Npr2 (Atrial natriuretic peptide receptor 2) in Mus musculus

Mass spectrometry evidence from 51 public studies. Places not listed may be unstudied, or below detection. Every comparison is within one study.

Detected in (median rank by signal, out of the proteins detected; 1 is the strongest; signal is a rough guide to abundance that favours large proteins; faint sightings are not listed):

  right ventricle | no. 1300 of 4900 (1 study)
  cortical astrocytes | no. 1600 of 6500 (1 study)
  calvarial osteoblasts | no. 2200 of 4800 (1 study)
  full-grown oocytes | no. 2100 of 3800 (2 studies, 1900 to 2200)
  thoracic aorta | no. 3000 of 7900 (1 study)
  oocytes | no. 2100 of 3600 (3 studies, 1200 to 2300)
  fibroblasts | no. 3600 of 7900 (1 study)
  subcutaneous adipose tissue | no. 4000 of 8700 (1 study)
  muscle stem cells | no. 3600 of 6900 (1 study)
  heart | no. 3500 of 6500 (2 studies, 3200 to 3700)
  visceral adipose tissue | no. 4100 of 8700 (1 study)
  cardiomyocytes | no. 3400 of 5800 (2 studies, 2600 to 4200)
  kidney | no. 4400 of 9400 (2 studies, 2800 to 6000)
  lung | no. 4200 of 8200 (6 studies, 2000 to 6400)
  testis | no. 4600 of 9600 (2 studies, 4300 to 4900)
  NSC-34 cells | no. 3800 of 6300 (1 study)
  striatum | no. 4300 of 7700 (2 studies, 4100 to 4400)
  diaphragm | no. 3900 of 6100 (1 study)
  ovary | no. 4500 of 7900 (1 study)
  embryonic fibroblasts | no. 4300 of 6900 (5 studies, 3500 to 5600)
  N9 microglia | no. 4100 of 6300 (1 study)
  B16-F10 cells | no. 4500 of 7400 (1 study)
  liver | no. 4900 of 8700 (2 studies, 3900 to 5900)
  brain | no. 4800 of 7800 (5 studies, 2900 to 6600)
  gonadal white adipocytes | no. 5000 of 7600 (1 study)
  C2C12 cells | no. 4900 of 7200 (1 study)
  brown adipose tissue | no. 5300 of 7900 (1 study)
  retina | no. 5100 of 7300 (1 study)
  thalamus | no. 5700 of 8800 (1 study)
  glomeruli | no. 6200 of 9700 (1 study)
  kidney glomerulus | no. 6000 of 8800 (1 study)

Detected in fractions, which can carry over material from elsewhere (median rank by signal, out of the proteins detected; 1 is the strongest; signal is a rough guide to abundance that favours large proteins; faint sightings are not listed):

  brain endothelial cells, extracellular vesicles | no. 1300 of 4900 (1 study)

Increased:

  mouse embryonic fibroblasts and early iPSC colonies during reprogramming with Yamanaka factors; CYLD-deficient vs wild-type, day 3 of reprogramming: 1.8-fold (n=3)
  mouse embryonic fibroblasts and early iPSC colonies during reprogramming with Yamanaka factors; CYLD-deficient vs wild-type, day 4 of reprogramming: quantified only in KO day 4 (n=3)
  quiescent primary lung fibroblasts from mice, grown to confluence in culture; 32 °C vs 37 °C, both in 350 mOsm/l medium: 1.4-fold (n=2)
  cultured primary mouse mast cells; IgE and IL-4 vs untreated: 1.7-fold (n=4)

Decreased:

  blastocysts from C57BL/6J female x PWK/PhJ male mice, cultured in vitro from 8-cell embryos vs full-grown oocytes of C57BL/6J female mice; blastocyst vs full-grown oocyte: quantified only in Full-grown oocyte (n=2)
  C2C12 mouse myotubes; sorafenib vs DMSO: 1.8-fold (n=3)
  medium conditioned for 24 h by gonadal white adipose tissue adipocytes from high-fat-diet-fed mice; medium from Atg7 knockout adipocytes vs medium from wild type adipocytes, both on high-fat diet: 3.2-fold (n=4)
  lung tissue of mice; bleomycin-induced fibrosis at day 28 vs healthy day 0: 1.5-fold (n=4)
  mouse MBEC4 brain microvascular endothelial cells; low arginine vs normal arginine medium, both with GCN2iB: 1.5-fold (n=3)
  allograft tumors of mouse melanoma cells grown in C57BL/6 mice; Ndufs4 knockout vs non-targeting control: 1.4-fold (n=4)
  oocyte-like cells (mini-oocytes) induced in culture from mouse embryonic stem cells vs fully grown oocytes collected from ovaries of mice; 4F mini-oocytes (day 21) vs in vivo fully grown oocytes: quantified only in In vivo oocytes (n=3)
  oocyte-like cells (mini-oocytes) induced in culture from mouse embryonic stem cells vs fully grown oocytes collected from ovaries of mice; 8F mini-oocytes (day 21) vs in vivo fully grown oocytes: quantified only in In vivo oocytes (n=3)
  cultured NG2-positive pericytes from mouse skin; siRNA knockdown vs negative control siRNA: 2.4-fold (n=3)